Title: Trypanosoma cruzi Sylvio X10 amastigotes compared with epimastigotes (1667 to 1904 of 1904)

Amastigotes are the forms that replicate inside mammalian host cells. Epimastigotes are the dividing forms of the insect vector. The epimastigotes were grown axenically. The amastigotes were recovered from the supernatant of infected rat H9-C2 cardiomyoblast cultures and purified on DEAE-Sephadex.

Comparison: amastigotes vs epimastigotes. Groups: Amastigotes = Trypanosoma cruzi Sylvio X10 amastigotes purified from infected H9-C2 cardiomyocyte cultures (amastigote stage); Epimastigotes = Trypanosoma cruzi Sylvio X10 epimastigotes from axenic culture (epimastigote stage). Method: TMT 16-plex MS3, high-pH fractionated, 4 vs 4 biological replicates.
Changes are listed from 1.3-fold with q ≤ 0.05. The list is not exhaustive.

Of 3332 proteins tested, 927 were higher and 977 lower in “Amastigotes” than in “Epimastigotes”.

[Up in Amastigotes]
- TCDM_03809 (Flagellum attachment zone protein 3): 1.5-fold, 4/4 agree
- TCDM_03948 (Pyruvate dehydrogenase E1 component subunit beta): 1.5-fold, 4/4 agree
- TCDM_01515 (dTDP-glucose 4,6-dehydratase): 1.5-fold, 4/4 agree
- TCDM_02960 (26S proteasome regulatory non-ATPase subunit): 1.5-fold, 4/4 agree
- TCDM_02777 (Regulatory subunit of protein kinase a-like protein): 1.5-fold, 4/4 agree
- C3747_47g39 (Putative ADP-ribosylation factor-like protein 3): 1.5-fold, 4/4 agree
- C4B63_4g92 (19S proteasome non-atpase subunit 8): 1.5-fold, 4/4 agree
- C4B63_11g8 (Succinate--CoA ligase): 1.5-fold, 4/4 agree
- C4B63_57g101 (ENTH domain-containing protein): 1.5-fold, 4/4 agree
- C4B63_47g87 (Uncharacterized protein): 1.5-fold, 4/4 agree
- C4B63_7g313 (Putative amidinotransferase): 1.5-fold, 4/4 agree
- TCDM_03483 (Flagellum targeting protein kharon1): 1.5-fold, 4/4 agree
- C3747_25g16 (Alpha-1,3/1,6-mannosyltransferase ALG2): 1.5-fold, 4/4 agree
- MOQ_003329 (Proteasome regulatory non-ATPase subunit 11): 1.5-fold, 4/4 agree
- TCDM_01035 (ARM-like helical domain-containing protein): 1.5-fold, 4/4 agree
- C4B63_2g455 (Putative Cytoplasmic dynein 2 heavy chain (DYNC2H1)): 1.5-fold, 4/4 agree
- C3747_356g29 (Transcription factor Pcc1): 1.5-fold, 4/4 agree
- ECC02_000227 (P22 protein): 1.5-fold, 4/4 agree
- C3747_116g74 (Putative 5'-3' exoribonuclease A): 1.5-fold, 4/4 agree
- C3747_2g535 (AP complex subunit sigma): 1.5-fold, 4/4 agree
- C3747_40g154 (Proteasome subunit beta): 1.5-fold, 4/4 agree
- TCDM_04657 (Mitochondrial processing peptidase alpha subunit): 1.5-fold, 4/4 agree
- C4B63_42g217 (PPM-type phosphatase domain-containing protein): 1.5-fold, 4/4 agree
- TCDM_05339 (Uncharacterized protein): 1.5-fold, 4/4 agree
- C4B63_49g685c (snRNP core protein D1): 1.5-fold, 4/4 agree
- C4B63_63g12 (Protein disulfide-isomerase): 1.5-fold, 4/4 agree
- TCDM_02411 (UTP--glucose-1-phosphate uridylyltransferase): 1.5-fold, 4/4 agree
- C4B63_10g507 (Plastid-encoded RNA polymerase subunit alpha): 1.5-fold, 4/4 agree
- TCDM_01425 (Ras-related protein Rab-28): 1.5-fold, 4/4 agree
- TCDM_06084 (Ubiquitin-like domain-containing protein): 1.5-fold, 4/4 agree
- Tc00.1047053509429.100 (PITH domain-containing protein): 1.5-fold, 4/4 agree
- TCDM_05440 (Protein kinase): 1.5-fold, 4/4 agree
- TCDM_07010 (HMG box domain-containing protein): 1.4-fold, 4/4 agree
- C3747_9g357 (RNA helicase): 1.4-fold, 4/4 agree
- C4B63_52g143 (Multifunctional fusion protein): 1.4-fold, 4/4 agree
- C4B63_81g42 (Transmembrane emp24 domain-containing protein): 1.4-fold, 4/4 agree
- C4B63_58g51 (ATP pyrophosphate-lyase): 1.4-fold, 4/4 agree
- Tc00.1047053503891.100 (Proteasome subunit beta): 1.4-fold, 4/4 agree
- TCDM_07278 (Dihydrolipoamide acetyltransferase component of pyruvate dehydrogenase complex): 1.4-fold, 4/4 agree
- TCDM_04248 (Proteasome subunit alpha type): 1.4-fold, 4/4 agree
- TCDM_02035 (Nucleoporin): 1.4-fold, 4/4 agree
- TCDM_10322 (Mucin-associated surface protein (MASP)): 1.4-fold, 4/4 agree
- TCDM_11729 (Retrotransposon hot spot (RHS) protein): 1.4-fold, 4/4 agree
- Tc00.1047053508461.380 (Calmodulin, putative): 1.4-fold, 4/4 agree
- Tc00.1047053510901.150 (Proteasome regulatory non-ATPase subunit 2, putative): 1.4-fold, 4/4 agree
- TCDM_06077 (Kinetoplast DNA-associated protein): 1.4-fold, 4/4 agree
- TCDM_02008 (ABC transporter): 1.4-fold, 4/4 agree
- C3747_37g232 (Putative ras-related protein RAB5B): 1.4-fold, 4/4 agree
- TCDM_08356 (C2 NT-type domain-containing protein): 1.4-fold, 4/4 agree
- C4B63_4g64 (ADP/ATP translocase): 1.4-fold, 4/4 agree
- TCDM_00515 (Sarcoplasmic reticulum glycoprotein): 1.4-fold, 4/4 agree
- MOQ_004191 (Proteasome regulatory non-ATPase subunit 3, putative): 1.4-fold, 4/4 agree
- C4B63_187g30 (Kinase binding protein CGI-121): 1.4-fold, 4/4 agree
- C4B63_20g213 (3-hydroxyisobutyryl-CoA hydrolase): 1.4-fold, 4/4 agree
- C4B63_34g309 (Putative proteasome regulatory non-ATPase subunit 6): 1.4-fold, 4/4 agree
- C4B63_49g116 (Mitochondrial import receptor subunit): 1.4-fold, 4/4 agree
- C4B63_1g76 (MSP domain-containing protein): 1.4-fold, 4/4 agree
- C4B63_12g315 (MPN domain-containing protein): 1.4-fold, 4/4 agree
- C4B63_3g1101 (Putative mitochondrial processing peptidase, beta subunit): 1.4-fold, 4/4 agree
- TCDM_02875 (Mitochondrial RNA binding complex 1 subunit): 1.4-fold, 4/4 agree
- TCDM_04666 (Adrenodoxin reductase): 1.4-fold, 4/4 agree
- C4B63_3g1104 (threonine--tRNA ligase): 1.4-fold, 4/4 agree
- KYNU (Kynureninase): 1.4-fold, 4/4 agree
- C4B63_24g197 (Flagellar Member 3): 1.4-fold, 4/4 agree
- TCDM_05015 (Cytochrome c oxidase subunit IV): 1.4-fold, 4/4 agree
- C4B63_55g174 (Prohibitin): 1.4-fold, 4/4 agree
- C4B63_102g74 (Putative intraflagellar transport protein 172): 1.4-fold, 4/4 agree
- C4B63_58g142 (Putative dihydrolipoamide acetyltransferase): 1.4-fold, 4/4 agree
- C4B63_116g18 (Glutamate--cysteine ligase): 1.4-fold, 4/4 agree
- TCDM_05346 (PCI domain-containing protein): 1.4-fold, 4/4 agree
- C4B63_70g95 (Putative 14-3-3 protein 2): 1.4-fold, 4/4 agree
- C4B63_25g324 (C2H2-type domain-containing protein): 1.4-fold, 4/4 agree
- C3747_276g17 (Putative proteasome alpha 7 subunit): 1.4-fold, 4/4 agree
- C4B63_19g185 (Isocitrate dehydrogenase): 1.4-fold, 4/4 agree
- C4B63_20g114 (Putative retrotransposon hot spot (RHS) protein): 1.4-fold, 4/4 agree
- TCDM_00158 (6-phosphogluconate dehydrogenase, decarboxylating): 1.4-fold, 4/4 agree
- C4B63_157g32 (Inosine-5'-monophosphate dehydrogenase): 1.4-fold, 4/4 agree
- MOQ_006966 (Proteasome regulatory ATPase subunit 2, putative): 1.4-fold, 4/4 agree
- tcact1 (aspartate carbamoyltransferase): 1.4-fold, 4/4 agree
- C4B63_21g255 (Nucleolar protein 56): 1.3-fold, 4/4 agree
- TCDM_02568 (NADH-cytochrome b5 reductase): 1.3-fold, 4/4 agree
- C4B63_31g264 (aspartate carbamoyltransferase): 1.3-fold, 4/4 agree
- C3747_268g7 (Putative rieske iron-sulfur protein, mitochondrial): 1.3-fold, 4/4 agree
- C4B63_81g63 (Glyceraldehyde-3-phosphate dehydrogenase): 1.3-fold, 4/4 agree
- C4B63_31g60 (AP-3 complex subunit delta): 1.3-fold, 4/4 agree
- ECC02_004772 (NUP-1 protein): 1.3-fold, 4/4 agree
- C3747_29g225 (AP-1 complex subunit gamma): 1.3-fold, 4/4 agree
- TCDM_03358 (Xaa-Pro dipeptidase): 1.3-fold, 4/4 agree
- C4B63_52g312c (Putative calpain-like cysteine peptidase): 1.3-fold, 4/4 agree
- C4B63_351g6 (Nucleosome assembly protein): 1.3-fold, 4/4 agree
- Rab5 (Putative Ras-related protein Rab5A): 1.3-fold, 4/4 agree
- Tc00.1047053510359.270 (Mitochondrial RNA-binding protein 2, putative): 1.3-fold, 4/4 agree
- C3747_83g43 (Putative proteasome regulatory ATPase subunit 5): 1.3-fold, 4/4 agree
- C4B63_45g230 (MPN domain-containing protein): 1.3-fold, 4/4 agree
- C3747_117g57 (UBL3-like ubiquitin domain-containing protein): 1.3-fold, 4/4 agree
- TCDM_01713 (Calcium-transporting ATPase): 1.3-fold, 4/4 agree
- C4B63_59g114 (Uncharacterized protein): 1.3-fold, 4/4 agree

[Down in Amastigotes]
- C3747_45g239 (Putative 3-oxo-5-alpha-steroid 4-dehydrogenase): 1.6-fold, 4/4 agree
- C4B63_42g63 (Adenosine kinase): 1.6-fold, 4/4 agree
- C3747_45g257 (Eukaryotic translation initiation factor 3 subunit F): 1.6-fold, 4/4 agree
- TCDM_04340 (Uncharacterized protein): 1.6-fold, 4/4 agree
- C4B63_8g490 (RRM domain-containing protein): 1.6-fold, 4/4 agree
- C4B63_63g10 (Elks delta-like protein): 1.6-fold, 4/4 agree
- C4B63_2g566 (phenylalanine--tRNA ligase): 1.6-fold, 4/4 agree
- C4B63_93g66 (HTH OST-type domain-containing protein): 1.6-fold, 4/4 agree
- C3747_40g123 (Paraflagellar rod protein): 1.6-fold, 4/4 agree
- Tc00.1047053504181.20 (40S ribosomal protein S23, putative): 1.6-fold, 4/4 agree
- Tc00.1047053511907.70 (Short chain dehydrogenase/reductase, putative): 1.6-fold, 4/4 agree
- Tc00.1047053508837.74 (Small GTP-binding protein Rab18, putative): 1.6-fold, 4/4 agree
- C4B63_57g98 (Succinate--CoA ligase): 1.6-fold, 4/4 agree
- Tc00.1047053506933.30 (Ubiquitin-protein ligase-like): 1.6-fold, 4/4 agree
- C3747_24g19 (tRNA-dihydrouridine(47) synthase): 1.6-fold, 4/4 agree
- Tc00.1047053508817.140 (NET1-associated nuclear protein 1 (U3 small nucleolar RNA-associated protein 17)): 1.6-fold, 4/4 agree
- C4B63_198g23 (Putative retrotransposon hot spot (RHS) protein): 1.6-fold, 4/4 agree
- Tc00.1047053507915.5 (Glutaminyl-tRNA synthetase, putative): 1.6-fold, 4/4 agree
- TCDM_03631 (NADH-dependent fumarate reductase): 1.6-fold, 4/4 agree
- C4B63_48g31 (Uncharacterized protein): 1.6-fold, 4/4 agree
- C4B63_28g163 (Uncharacterized protein): 1.6-fold, 4/4 agree
- C3747_2g257 (Plastid-encoded RNA polymerase subunit alpha): 1.6-fold, 4/4 agree
- Tc00.1047053509999.70 (Uncharacterized protein): 1.6-fold, 4/4 agree
- C4B63_2g362 (PH domain-containing protein): 1.6-fold, 3/3 agree
- C3747_16g195 (Putative elongation factor 1-gamma (EF-1-gamma)): 1.6-fold, 4/4 agree
- TCDM_01100 (N-acetyltransferase subunit Nat1): 1.6-fold, 4/4 agree
- Tc00.1047053507143.10 (Signal peptidase complex subunit 3): 1.6-fold, 3/3 agree
- TCDM_01500 (Ubiquitin fusion degradation protein 2): 1.6-fold, 4/4 agree
- C4B63_18g252 (Uncharacterized protein): 1.6-fold, 4/4 agree
- TCDM_04359 (Uncharacterized protein): 1.6-fold, 4/4 agree
- C3747_54g217 (Uncharacterized protein): 1.6-fold, 4/4 agree
- C3747_9g407 (Putative eukaryotic peptide chain release factor subunit 1): 1.6-fold, 4/4 agree
- Tc00.1047053508461.500 (Large ribosomal subunit protein uL15): 1.6-fold, 4/4 agree
- C4B63_42g51 (Putative mitochondrial oligo U binding protein TBRGG1): 1.6-fold, 3/3 agree
- Tc00.1047053509331.74 (Uncharacterized protein): 1.6-fold, 4/4 agree
- Tc00.1047053509857.10 (Swiss Army Knife RNA repair protein HAD domain-containing protein): 1.6-fold, 3/3 agree
- C4B63_55g181 (Flagellar Member 3): 1.6-fold, 4/4 agree
- ECC02_000638 (Transmembrane protein, conserved): 1.6-fold, 4/4 agree
- ECC02_003611 (MP44): 1.6-fold, 3/3 agree
- Tc00.1047053506925.190 (Prefoldin subunit 4): 1.6-fold, 4/4 agree
- TCDM_08498 (Ubiquitin-like domain-containing protein): 1.6-fold, 4/4 agree
- C3747_9g96 (Xrn1 N-terminal domain-containing protein): 1.6-fold, 4/4 agree
- C4B63_4g533 (RING-type domain-containing protein): 1.6-fold, 4/4 agree
- Tc00.1047053511277.240 (V-type proton ATPase subunit C): 1.6-fold, 4/4 agree
- C3747_193g31 (Ubiquitin-fold modifier-conjugating enzyme 1): 1.6-fold, 3/3 agree
- TCDM_12557 (N-acetyltransferase domain-containing protein): 1.6-fold, 4/4 agree
- C4B63_48g160 (Putative mitochondrial RNA binding complex 1 subunit): 1.6-fold, 4/4 agree
- TCDM_08459 (4-oxalocrotonate decarboxylase): 1.6-fold, 4/4 agree
- C4B63_1g1402 (Putative retrotransposon hot spot (RHS) protein): 1.5-fold, 4/4 agree
- C3747_2g43 (RING-type E3 ubiquitin transferase): 1.5-fold, 4/4 agree
- C4B63_72g82 (Uncharacterized protein): 1.5-fold, 3/3 agree
- TCDM_07356 (Uncharacterized protein): 1.5-fold, 4/4 agree
- C4B63_175g16 (Pre-mRNA-processing factor 19): 1.5-fold, 4/4 agree
- TCDM_03952 (Uncharacterized protein): 1.5-fold, 4/4 agree
- C4B63_9g521 (Uncharacterized protein): 1.5-fold, 4/4 agree
- C3747_1g407 (Present in the outer mitochondrial membrane proteome 13): 1.5-fold, 4/4 agree
- C4B63_17g103 (Putative kinetoplast polyadenylation/uridylation factor 2): 1.5-fold, 4/4 agree
- C4B63_26g250 (Uncharacterized protein): 1.5-fold, 3/3 agree
- TCDM_05134 (UTP-monosaccharide-1-phosphate uridylyltransferase): 1.5-fold, 3/3 agree
- sca1 (Calcium-transporting ATPase): 1.5-fold, 4/4 agree
- TCDM_07535 (Uncharacterized protein): 1.5-fold, 4/4 agree
- C4B63_16g108 (T-complex protein 1 subunit gamma): 1.5-fold, 4/4 agree
- C4B63_145g28 (Putative NADP-dependent alcohol hydrogenase): 1.5-fold, 4/4 agree
- C4B63_28g114 (Triosephosphate isomerase): 1.5-fold, 4/4 agree
- Tc00.1047053506753.180 (Uncharacterized protein): 1.5-fold, 4/4 agree
- Tc00.1047053503983.20 (Dihydroxyacetone kinase 1-like, putative): 1.5-fold, 3/3 agree
- A0A8F8FLC1 (Dihydroxyacetone kinase): 1.5-fold, 4/4 agree
- C4B63_22g71 (Hikeshi-like C-terminal domain-containing protein): 1.5-fold, 4/4 agree
- TCDM_03177 (Aldehyde dehydrogenase): 1.5-fold, 3/3 agree
- Tc00.1047053508961.30 (Trafficking protein particle complex subunit): 1.5-fold, 4/4 agree
- Tc00.1047053508153.994 (Cytochrome c oxidase copper chaperone, putative): 1.5-fold, 4/4 agree
- C3747_23g325 (Eukaryotic translation initiation factor 3 subunit b): 1.5-fold, 4/4 agree
- C3747_28g90 (Putative heat shock 70 kDa protein, mitochondrial): 1.5-fold, 4/4 agree
- C4B63_23g275 (Putative ATP-dependent DEAD/H RNA helicase): 1.5-fold, 4/4 agree
- TCDM_04784 (RNA helicase): 1.5-fold, 4/4 agree
- Tc00.1047053511815.40 (Guide RNA associated protein, GAP2): 1.5-fold, 4/4 agree
- Tc00.1047053506235.10 (Eukaryotic translation initiation factor 5B): 1.5-fold, 4/4 agree
- C3747_54g231 (Peripherally associated ATOM36): 1.5-fold, 4/4 agree
- C4B63_13g34 (Peptidyl-prolyl cis-trans isomerase): 1.5-fold, 4/4 agree
- C4B63_17g25 (Profilin): 1.5-fold, 4/4 agree
- TCDM_00519 (RNA-binding protein): 1.5-fold, 4/4 agree
- TCDM_11146 (Proteasome 26S non-ATPase subunit 9): 1.5-fold, 4/4 agree
- C4B63_2g729 (Structural maintenance of chromosomes protein): 1.5-fold, 4/4 agree
- TCDM_07641 (Uncharacterized protein): 1.5-fold, 4/4 agree
- TCDM_10151 (Mitochondrial RNA binding protein): 1.5-fold, 4/4 agree
- C4B63_40g91 (2-methoxy-6-polyprenyl-1,4-benzoquinol methylase, mitochondrial): 1.5-fold, 4/4 agree
- TCDM_09445 (protein-serine/threonine phosphatase): 1.5-fold, 4/4 agree
- C3747_9g412 (Nuclear RNA export factor 1/2): 1.5-fold, 4/4 agree
- C3747_48g26 (Phospholipid-transporting ATPase): 1.5-fold, 4/4 agree
- Tc00.1047053506573.30 (Tyrosyl or methionyl-tRNA synthetase, putative): 1.5-fold, 4/4 agree
- TCDM_00642 (methylcrotonoyl-CoA carboxylase): 1.5-fold, 4/4 agree
- C3747_172g58 (SKP1-like protein): 1.5-fold, 4/4 agree
- C3747_31g69 (DNA polymerase): 1.4-fold, 4/4 agree
- C4B63_35g116 (N-terminal region of Chorein, a TM vesicle-mediated sorter family protein): 1.4-fold, 4/4 agree
- TCDM_06097 (Mitogen activated protein kinase): 1.4-fold, 4/4 agree
- TCDM_04639 (Major vault protein): 1.4-fold, 4/4 agree
- C4B63_54g62 (Putative proteasome activator protein pa26): 1.4-fold, 4/4 agree
- C3747_55g120 (E2 ubiquitin-conjugating enzyme): 1.4-fold, 4/4 agree
- TCDM_01537 (Kinesin motor domain-containing protein): 1.4-fold, 4/4 agree
- TCDM_06584 (Developmentally regulated GTP-binding protein): 1.4-fold, 4/4 agree
- C4B63_21g56 (Putative nucleoside phosphorylase): 1.4-fold, 4/4 agree
- TCDM_08220 (ER membrane protein complex subunit 2): 1.4-fold, 4/4 agree
- TCDM_04713 (asparagine--tRNA ligase): 1.4-fold, 4/4 agree
- C4B63_2g553 (BRO1 domain-containing protein): 1.4-fold, 4/4 agree
- C4B63_26g252 (Putative nucleosome assembly protein-like protein): 1.4-fold, 4/4 agree
- C3747_137g102 (Putative heat shock protein DNAJ): 1.4-fold, 4/4 agree
- TCDM_05464 (Trypanothione synthetase): 1.4-fold, 4/4 agree
- C4B63_26g126 (Putative retrotransposon hot spot (RHS) protein): 1.4-fold, 4/4 agree
- C4B63_2g70 (Uncharacterized protein): 1.4-fold, 4/4 agree
- C4B63_42g178 (histidine--tRNA ligase): 1.4-fold, 4/4 agree
- TCDM_04320 (DRBM domain-containing protein): 1.4-fold, 4/4 agree
- TCDM_02373 (Elongation factor Tu): 1.4-fold, 4/4 agree
- TCDM_00103 (Retrotransposon hot spot (RHS) protein): 1.4-fold, 4/4 agree
- TCDM_00683 (MIF4G domain-containing protein): 1.4-fold, 4/4 agree
- C4B63_28g39 (Ankyrin/TPR repeat protein): 1.4-fold, 4/4 agree
- TCDM_05026 (alanine transaminase): 1.4-fold, 4/4 agree
- C3747_104g112 (Putative 60S ribosomal protein L9): 1.4-fold, 4/4 agree
- C4B63_37g366 (Putative thimet oligopeptidase): 1.4-fold, 4/4 agree
- C4B63_80g25 (Putative ubiquitin hydrolase): 1.4-fold, 3/3 agree
- Tc00.1047053511585.190 (Probable eukaryotic initiation factor 4A): 1.4-fold, 4/4 agree
- C4B63_17g90 (T-complex protein 1 subunit epsilon): 1.4-fold, 4/4 agree
- Tc00.1047053511727.140 (phenylalanine--tRNA ligase): 1.4-fold, 4/4 agree
- EF-1alpha (Elongation factor 1-alpha): 1.4-fold, 4/4 agree
- TCDM_03163 (Major vault protein): 1.4-fold, 4/4 agree
- TCDM_00598 (Proteasome alpha 7 subunit): 1.4-fold, 4/4 agree
- TCDM_04587 (DNA repair protein RAD50): 1.4-fold, 4/4 agree
- C4B63_354g9 (Putative ribosomal P protein AGP2beta-1): 1.4-fold, 4/4 agree
- C4B63_47g55 (Putative eukaryotic translation initiation factor 5): 1.4-fold, 4/4 agree
- TCDM_07178 (Heterogeneous nuclear ribonucleoprotein H/F): 1.4-fold, 4/4 agree
- TCDM_09015 (T-complex protein 1 subunit delta): 1.4-fold, 4/4 agree
- C4B63_17g98 (HECT-type E3 ubiquitin transferase): 1.4-fold, 4/4 agree
- TCDM_04186 (2-oxoisovalerate dehydrogenase subunit alpha): 1.4-fold, 4/4 agree
- C4B63_113g39 (Putative MRB1-associated protein): 1.4-fold, 4/4 agree
- Tc00.1047053506457.10 (Methionine aminopeptidase 2): 1.3-fold, 4/4 agree
- Tc00.1047053508741.140 (Probable imidazolonepropionase): 1.3-fold, 4/4 agree
- C4B63_19g30 (cysteine desulfurase): 1.3-fold, 4/4 agree
- C3747_28g349 (Phosphoglycerate kinase): 1.3-fold, 4/4 agree
- C3747_48g83 (leucine--tRNA ligase): 1.3-fold, 4/4 agree
- C4B63_93g64 (Putative amidohydrolase): 1.3-fold, 4/4 agree
- TCDM_02958 (Membrane associated protein): 1.3-fold, 4/4 agree
- A0A1B1R0Z5 (Carboxypeptidase): 1.3-fold, 4/4 agree